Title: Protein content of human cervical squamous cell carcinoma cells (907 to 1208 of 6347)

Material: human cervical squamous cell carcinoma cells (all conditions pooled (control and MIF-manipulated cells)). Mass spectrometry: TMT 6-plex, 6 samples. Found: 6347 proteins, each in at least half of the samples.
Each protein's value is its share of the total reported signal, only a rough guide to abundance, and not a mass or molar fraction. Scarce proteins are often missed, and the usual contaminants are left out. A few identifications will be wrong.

* RNA-binding protein FXR1 (FXR1)	0.029%
* Syntaxin-binding protein 2 (STXBP2)	0.029%
* WD repeat-containing protein 44 (WDR44)	0.029%
* Cullin-4A (CUL4A)	0.029%
* Multifunctional procollagen lysine hydroxylase and glycosyltransferase LH3 (PLOD3)	0.029%
* Spermidine synthase (SRM)	0.029%
* Ras-related protein Rab-11B (RAB11B)	0.029%
* Scaffold attachment factor B1 (SAFB)	0.029%
* Serpin B9 (SERPINB9)	0.029%
* Chloride intracellular channel protein 1 (CLIC1)	0.029%
* Transcription factor A, mitochondrial (TFAM)	0.029%
* AP-3 complex subunit mu-1 (AP3M1)	0.029%
* Protein enabled homolog (ENAH)	0.029%
* Actin-related protein 3 (ACTR3)	0.029%
* HADH	0.029%
* Amidophosphoribosyltransferase (PPAT)	0.029%
* E3 ubiquitin-protein ligase BRE1A (RNF20)	0.029%
* Stomatin (STOM)	0.029%
* CAAX prenyl protease 1 homolog (ZMPSTE24)	0.029%
* Damage-control phosphatase ARMT1 (ARMT1)	0.029%
* Set1/Ash2 histone methyltransferase complex subunit ASH2 (ASH2L)	0.029%
* DHCR24	0.029%
* Rapamycin-insensitive companion of mTOR (RICTOR)	0.029%
* Nuclear pore complex protein Nup85 (NUP85)	0.029%
* TBCD	0.029%
* Activator of 90 kDa heat shock protein ATPase homolog 1 (AHSA1)	0.029%
* Melanoma inhibitory activity protein 2 (MIA2)	0.029%
* DNAJC8	0.029%
* Epidermal growth factor receptor substrate 15 (EPS15)	0.029%
* Microtubule-associated protein RP/EB family member 1 (MAPRE1)	0.029%
* Cell division cycle 5-like protein (CDC5L)	0.029%
* Peptidyl-prolyl cis-trans isomerase D (PPID)	0.029%
* Peptidyl-prolyl cis-trans isomerase-like 4 (PPIL4)	0.029%
* Serine/threonine-protein kinase Nek9 (NEK9)	0.028%
* Prohibitin 1 (PHB1)	0.028%
* NAD-dependent protein deacetylase sirtuin-1 (SIRT1)	0.028%
* Mesencephalic astrocyte-derived neurotrophic factor (MANF)	0.028%
* Ubiquitin carboxyl-terminal hydrolase 39 (USP39)	0.028%
* Retinoid-inducible serine carboxypeptidase (SCPEP1)	0.028%
* Basigin (BSG)	0.028%
* Glycylpeptide N-tetradecanoyltransferase 1 (NMT1)	0.028%
* Laminin subunit beta-2 (LAMB2)	0.028%
* Flap endonuclease 1 (FEN1)	0.028%
* RNA transcription, translation and transport factor protein (RTRAF)	0.028%
* Small nuclear ribonucleoprotein Sm D2 (SNRPD2)	0.028%
* RNA-binding protein Raly (RALY)	0.028%
* Nuclear protein localization protein 4 homolog (NPLOC4)	0.028%
* Crooked neck-like protein 1 (CRNKL1)	0.028%
* Proteasome subunit alpha type-5 (PSMA5)	0.028%
* MYO9B	0.028%
* Lipoamide acyltransferase component of branched-chain alpha-keto acid dehydrogenase complex, mitochondrial (DBT)	0.028%
* tRNA methyltransferase 10 homolog C (TRMT10C)	0.028%
* Histone-binding protein RBBP7 (RBBP7)	0.028%
* Serine/threonine-protein kinase PAK 2 (PAK2)	0.028%
* Mitochondrial 2-oxoglutarate/malate carrier protein (SLC25A11)	0.028%
* Gem-associated protein 4 (GEMIN4)	0.028%
* DnaJ homolog subfamily A member 3, mitochondrial (DNAJA3)	0.028%
* CAPNS1	0.028%
* Acyl-coenzyme A thioesterase 9, mitochondrial (ACOT9)	0.028%
* MACF1	0.028%
* Septin-2 (SEPTIN2)	0.028%
* Huntingtin (HTT)	0.028%
* GCLC	0.028%
* Nuclear cap-binding protein subunit 1 (NCBP1)	0.028%
* Interferon-induced, double-stranded RNA-activated protein kinase (EIF2AK2)	0.028%
* Pescadillo homolog (PES1)	0.028%
* Phosphoribosyl pyrophosphate synthase-associated protein 2 (PRPSAP2)	0.028%
* Laminin subunit gamma-1 (LAMC1)	0.028%
* Ras GTPase-activating protein-binding protein 1 (G3BP1)	0.028%
* Peptidylprolyl isomerase domain and WD repeat-containing protein 1 (PPWD1)	0.028%
* Small ribosomal subunit protein eS19 (RPS19)	0.028%
* Prostaglandin reductase 1 (PTGR1)	0.028%
* Protein S100-A11 (S100A11)	0.028%
* Methylmalonate-semialdehyde/malonate-semialdehyde dehydrogenase [acylating], mitochondrial (ALDH6A1)	0.028%
* Sorting nexin-9 (SNX9)	0.028%
* mRNA export factor RAE1 (RAE1)	0.028%
* NEDD8-activating enzyme E1 regulatory subunit (NAE1)	0.028%
* LIM domain and actin-binding protein 1 (LIMA1)	0.028%
* Small ribosomal subunit protein uS15 (RPS13)	0.028%
* Pre-mRNA-splicing factor ATP-dependent RNA helicase DHX16 (DHX16)	0.028%
* UDP-N-acetylglucosamine--peptide N-acetylglucosaminyltransferase 110 kDa subunit (OGT)	0.027%
* Large ribosomal subunit protein eL27 (RPL27)	0.027%
* Delta-1-pyrroline-5-carboxylate dehydrogenase, mitochondrial (ALDH4A1)	0.027%
* VPS35L	0.027%
* PTBP1	0.027%
* HNRNPH1	0.027%
* Kinesin-like protein KIF15 (KIF15)	0.027%
* F-box only protein 2 (FBXO2)	0.027%
* 26S proteasome non-ATPase regulatory subunit 14 (PSMD14)	0.027%
* Serine/threonine-protein kinase VRK1 (VRK1)	0.027%
* Dedicator of cytokinesis protein 7 (DOCK7)	0.027%
* SNX6	0.027%
* Glutamine--fructose-6-phosphate aminotransferase [isomerizing] 1 (GFPT1)	0.027%
* ATP-binding cassette sub-family F member 1 (ABCF1)	0.027%
* Spermine synthase (SMS)	0.027%
* Gamma-interferon-inducible protein 16 (IFI16)	0.027%
* FAS-associated factor 1 (FAF1)	0.027%
* Splicing factor U2AF 65 kDa subunit (U2AF2)	0.027%
* Integrin alpha-2 (ITGA2)	0.027%
* Triokinase/FMN cyclase (TKFC)	0.027%
* Synapse-associated protein 1 (SYAP1)	0.027%
* VPS13A	0.027%
* NFKB1	0.027%
* L-2-hydroxyglutarate dehydrogenase, mitochondrial (L2HGDH)	0.027%
* Zinc finger ZZ-type and EF-hand domain-containing protein 1 (ZZEF1)	0.027%
* Thrombospondin-1 (THBS1)	0.027%
* 3-hydroxyisobutyrate dehydrogenase, mitochondrial (HIBADH)	0.027%
* Integrator complex subunit 1 (INTS1)	0.027%
* Leucine-rich repeat-containing protein 59 (LRRC59)	0.027%
* Nuclear pore complex protein Nup153 (NUP153)	0.027%
* Tubulin--tyrosine ligase-like protein 12 (TTLL12)	0.027%
* ERO1-like protein alpha (ERO1A)	0.027%
* SARS	0.027%
* PH-interacting protein (PHIP)	0.027%
* Epidermal growth factor receptor (EGFR)	0.027%
* Asparagine synthetase [glutamine-hydrolyzing] (ASNS)	0.027%
* Integrator complex subunit 3 (INTS3)	0.027%
* Peroxisomal acyl-coenzyme A oxidase 1 (ACOX1)	0.027%
* cAMP-dependent protein kinase type II-alpha regulatory subunit (PRKAR2A)	0.027%
* Programmed cell death protein 10 (PDCD10)	0.027%
* CYB5R3	0.027%
* CLASP1	0.027%
* Condensin complex subunit 3 (NCAPG)	0.027%
* Signal recognition particle subunit SRP68 (SRP68)	0.027%
* Succinate dehydrogenase [ubiquinone] iron-sulfur subunit, mitochondrial (SDHB)	0.027%
* Large ribosomal subunit protein mL37 (MRPL37)	0.026%
* NSFL1 cofactor p47 (NSFL1C)	0.026%
* Neural cell adhesion molecule L1 (L1CAM)	0.026%
* Programmed cell death protein 4 (PDCD4)	0.026%
* DnaJ homolog subfamily A member 1 (DNAJA1)	0.026%
* Small ribosomal subunit protein uS7 (RPS5)	0.026%
* Biliverdin reductase A (BLVRA)	0.026%
* Nuclear transport factor 2 (NUTF2)	0.026%
* Heat shock protein beta-1 (HSPB1)	0.026%
* Large ribosomal subunit protein uL13 (RPL13A)	0.026%
* Ferrochelatase, mitochondrial (FECH)	0.026%
* Pre-rRNA-processing protein TSR1 homolog (TSR1)	0.026%
* Septin-7 (SEPTIN7)	0.026%
* Histone-arginine methyltransferase CARM1 (CARM1)	0.026%
* Flavin reductase (NADPH) (BLVRB)	0.026%
* Four and a half LIM domains protein 2 (FHL2)	0.026%
* Protein mago nashi homolog 2 (MAGOHB)	0.026%
* DARS2	0.026%
* ATP-binding cassette sub-family F member 3 (ABCF3)	0.026%
* Kinesin-like protein KIF11 (KIF11)	0.026%
* Ribonucleoside-diphosphate reductase subunit M2 (RRM2)	0.026%
* Integrin beta-4 (ITGB4)	0.026%
* NEDD8-activating enzyme E1 catalytic subunit (UBA3)	0.026%
* DDOST	0.026%
* Myc box-dependent-interacting protein 1 (BIN1)	0.026%
* Branched-chain-amino-acid aminotransferase, mitochondrial (BCAT2)	0.026%
* Secernin-1 (SCRN1)	0.026%
* Ubiquitin carboxyl-terminal hydrolase 10 (USP10)	0.026%
* DYNC2H1	0.026%
* Tyrosine-protein phosphatase non-receptor type 23 (PTPN23)	0.026%
* Dihydropyrimidine dehydrogenase [NADP(+)] (DPYD)	0.026%
* Bleomycin hydrolase (BLMH)	0.026%
* Cytochrome c oxidase subunit 4 isoform 1, mitochondrial (COX4I1)	0.026%
* Methionine aminopeptidase 2 (METAP2)	0.026%
* THO complex subunit 5 (THOC5)	0.026%
* 2-oxoadipate dehydrogenase complex component E1 (DHTKD1)	0.026%
* Cleavage and polyadenylation specificity factor subunit 5 (NUDT21)	0.026%
* Centromere/kinetochore protein zw10 homolog (ZW10)	0.026%
* Proteasome subunit alpha type-2 (PSMA2)	0.026%
* Hydroxysteroid dehydrogenase-like protein 2 (HSDL2)	0.026%
* TUBA1C	0.026%
* Heterogeneous nuclear ribonucleoprotein A1 (HNRNPA1)	0.026%
* NEDD8 ultimate buster 1 (NUB1)	0.026%
* Alpha-soluble NSF attachment protein (NAPA)	0.026%
* RPL32	0.026%
* GRIP and coiled-coil domain-containing protein 2 (GCC2)	0.026%
* Cleavage and polyadenylation specificity factor subunit 2 (CPSF2)	0.026%
* Diphosphomevalonate decarboxylase (MVD)	0.026%
* Integrin beta-5 (ITGB5)	0.026%
* Lysosomal acid glucosylceramidase (GBA1)	0.026%
* Galectin-3 (LGALS3)	0.026%
* Splicing factor 3A subunit 2 (SF3A2)	0.026%
* Protein virilizer homolog (VIRMA)	0.026%
* Superkiller complex protein 2 (SKIC2)	0.026%
* Signal transducer and activator of transcription 3 (STAT3)	0.026%
* Thyroid receptor-interacting protein 11 (TRIP11)	0.026%
* Integrin alpha-3 (ITGA3)	0.025%
* Heterogeneous nuclear ribonucleoprotein H3 (HNRNPH3)	0.025%
* Importin subunit alpha-1 (KPNA2)	0.025%
* Cytoplasmic dynein 1 light intermediate chain 1 (DYNC1LI1)	0.025%
* DNA ligase 3 (LIG3)	0.025%
* Large ribosomal subunit protein uL16 (RPL10)	0.025%
* U4/U6 small nuclear ribonucleoprotein Prp31 (PRPF31)	0.025%
* F-actin-uncapping protein LRRC16A (CARMIL1)	0.025%
* Hypoxanthine-guanine phosphoribosyltransferase (HPRT1)	0.025%
* Ras GTPase-activating protein-binding protein 2 (G3BP2)	0.025%
* Calcium-transporting ATPase type 2C member 1 (ATP2C1)	0.025%
* 10 kDa heat shock protein, mitochondrial (HSPE1)	0.025%
* Mitogen-activated protein kinase 1 (MAPK1)	0.025%
* Vacuolar protein sorting-associated protein VTA1 homolog (VTA1)	0.025%
* Alpha-taxilin (TXLNA)	0.025%
* Tropomyosin alpha-3 chain (TPM3)	0.025%
* Cytosolic non-specific dipeptidase (CNDP2)	0.025%
* Transcription initiation factor IIB (GTF2B)	0.025%
* Ubiquitin-like domain-containing CTD phosphatase 1 (UBLCP1)	0.025%
* EH domain-containing protein 4 (EHD4)	0.025%
* DCN1-like protein 5 (DCUN1D5)	0.025%
* Small nuclear ribonucleoprotein-associated protein N (SNRPN)	0.025%
* Rho-associated protein kinase 1 (ROCK1)	0.025%
* Ubiquitin thioesterase otulin (OTULIN)	0.025%
* CPNE1	0.025%
* DnaJ homolog subfamily C member 9 (DNAJC9)	0.025%
* F-box only protein 22 (FBXO22)	0.025%
* RNA-binding protein 39 (RBM39)	0.025%
* GTP-binding protein 4 (GTPBP4)	0.025%
* Sec1 family domain-containing protein 1 (SCFD1)	0.025%
* Cartilage-associated protein (CRTAP)	0.025%
* CD55	0.025%
* General transcription factor IIF subunit 2 (GTF2F2)	0.025%
* NF-kappa-B-repressing factor (NKRF)	0.025%
* Coiled-coil domain-containing protein 93 (CCDC93)	0.025%
* Remodeling and spacing factor 1 (RSF1)	0.025%
* Tubulin gamma-1 chain (TUBG1)	0.025%
* ELAV-like protein 1 (ELAVL1)	0.025%
* Transcription factor BTF3 (BTF3)	0.025%
* UV excision repair protein RAD23 homolog B (RAD23B)	0.025%
* 14-3-3 protein eta (YWHAH)	0.025%
* Beta-galactosidase (GLB1)	0.025%
* Large ribosomal subunit protein P2 (RPLP2)	0.025%
* PPT1	0.025%
* Polycomb protein EED (EED)	0.025%
* Glutathione synthetase (GSS)	0.025%
* Protein transport protein Sec23A (SEC23A)	0.025%
* Ribosomal RNA small subunit methyltransferase NEP1 (EMG1)	0.025%
* Scavenger receptor class B member 1 (SCARB1)	0.025%
* Serine/threonine-protein kinase TBK1 (TBK1)	0.025%
* Disintegrin and metalloproteinase domain-containing protein 10 (ADAM10)	0.025%
* KN motif and ankyrin repeat domain-containing protein 2 (KANK2)	0.025%
* Plasma membrane calcium-transporting ATPase 1 (ATP2B1)	0.025%
* Protein S100-A13 (S100A13)	0.025%
* Peptidyl-prolyl cis-trans isomerase F, mitochondrial (PPIF)	0.025%
* Superkiller complex protein 8 (SKIC8)	0.025%
* Glutathione S-transferase Mu 3 (GSTM3)	0.025%
* Ketosamine-3-kinase (FN3KRP)	0.025%
* KIF1BP	0.025%
* Ataxin-2-like protein (ATXN2L)	0.025%
* Small ribosomal subunit protein eS10 (RPS10)	0.025%
* THO complex subunit 1 (THOC1)	0.025%
* Endoribonuclease LACTB2 (LACTB2)	0.025%
* COP9 signalosome complex subunit 1 (GPS1)	0.025%
* Small ribosomal subunit protein eS8 (RPS8)	0.025%
* Pogo transposable element with ZNF domain (POGZ)	0.025%
* Lysosomal alpha-mannosidase (MAN2B1)	0.025%
* Regulator of chromosome condensation (RCC1)	0.025%
* N-alpha-acetyltransferase 50 (NAA50)	0.025%
* PSMD8	0.025%
* DNA repair protein complementing XP-C cells (XPC)	0.025%
* SCYL2	0.024%
* PDZ and LIM domain protein 1 (PDLIM1)	0.024%
* V-type proton ATPase subunit C 1 (ATP6V1C1)	0.024%
* LIM and senescent cell antigen-like-containing domain protein 1 (LIMS1)	0.024%
* Sphingomyelin phosphodiesterase 4 (SMPD4)	0.024%
* Sorting nexin-1 (SNX1)	0.024%
* Ras-related protein Rab-32 (RAB32)	0.024%
* Calcium-binding protein 39 (CAB39)	0.024%
* U3 small nucleolar RNA-associated protein 15 homolog (UTP15)	0.024%
* FP565260.2	0.024%
* CORO7-PAM16	0.024%
* SWI/SNF complex subunit SMARCC1 (SMARCC1)	0.024%
* Anamorsin (CIAPIN1)	0.024%
* Small ribosomal subunit protein eS6 (RPS6)	0.024%
* Brefeldin A-inhibited guanine nucleotide-exchange protein 2 (ARFGEF2)	0.024%
* Heterogeneous nuclear ribonucleoprotein D0 (HNRNPD)	0.024%
* Transmembrane emp24 domain-containing protein 10 (TMED10)	0.024%
* Nucleoside diphosphate kinase 3 (NME3)	0.024%
* NCEH1	0.024%
* A-kinase anchor protein 13 (AKAP13)	0.024%
* Regulator of microtubule dynamics protein 3 (RMDN3)	0.024%
* PCYT1A	0.024%
* Endoplasmic reticulum metallopeptidase 1 (ERMP1)	0.024%
* 5'-AMP-activated protein kinase catalytic subunit alpha-1 (PRKAA1)	0.024%
* RNA-binding protein 25 (RBM25)	0.024%
* Citrate synthase, mitochondrial (CS)	0.024%
* EIF4G3	0.024%
* Msx2-interacting protein (SPEN)	0.024%
* Large ribosomal subunit protein eL20 (RPL18A)	0.024%
* Exocyst complex component 1 (EXOC1)	0.024%
* ATP-dependent RNA helicase DDX54 (DDX54)	0.024%
* 5'-nucleotidase domain-containing protein 1 (NT5DC1)	0.024%
* Golgi resident protein GCP60 (ACBD3)	0.024%
* Tyrosine--tRNA ligase, mitochondrial (YARS2)	0.024%
* Pleiotropic regulator 1 (PLRG1)	0.024%
* Splicing factor 1 (SF1)	0.024%
* Vesicle-associated membrane protein-associated protein B/C (VAPB)	0.024%
* CDKN2A-interacting protein (CDKN2AIP)	0.024%
* RNA-binding protein 10 (RBM10)	0.024%
* Tricarboxylate transport protein, mitochondrial (SLC25A1)	0.024%
* CTP synthase 2 (CTPS2)	0.024%
* Telomeric repeat-binding factor 2 (TERF2)	0.024%
* Glutaredoxin-3 (GLRX3)	0.024%
* CDK5 regulatory subunit-associated protein 3 (CDK5RAP3)	0.024%
* Afadin (AFDN)	0.024%
* Ubiquitin-conjugating enzyme E2 Z (UBE2Z)	0.024%
* Double-strand-break repair protein rad21 homolog (RAD21)	0.024%
* Exocyst complex component 2 (EXOC2)	0.024%
* Ran-binding protein 3 (RANBP3)	0.024%
* Splicing factor C9orf78 (C9orf78)	0.024%